mahj – Protein mahjong, Drosophila melanogaster [Q9W2F2]

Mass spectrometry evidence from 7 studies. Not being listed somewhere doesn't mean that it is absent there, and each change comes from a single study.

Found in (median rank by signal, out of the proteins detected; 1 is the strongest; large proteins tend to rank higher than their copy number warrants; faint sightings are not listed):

* S2R+ cells | rank 560 of 4200 (1 study)
* preblastoderm embryo extract | rank 820 of 2500 (1 study)
* head | rank 1500 of 5300 (1 study)
* testis | rank 2600 of 5700 (1 study)
* prepupa | rank 3800 of 6900 (1 study)
* larva | rank 3500 of 5000 (1 study)

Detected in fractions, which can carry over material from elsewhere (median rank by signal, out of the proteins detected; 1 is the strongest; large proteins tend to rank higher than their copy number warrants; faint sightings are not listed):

* S2 cells, lipid droplets | rank 720 of 4100 (1 study)

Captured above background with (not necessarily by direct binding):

* Hrp48-GFP pull-down vs GFP alone — anti-GFP pull-downs from ovaries of transgenic Drosophila melanogaster flies — quantified only in Hrp48 (n=3)
* Vasa-GFP pull-down vs GFP alone — anti-GFP pull-downs from ovaries of transgenic Drosophila melanogaster flies — quantified only in Vasa (n=3)
* Myc-GFP-Hakai long pull-down vs Myc-GFP alone — GFP-trap pull-downs from Drosophila S2R+ cells — quantified only in Hakai long (n=2)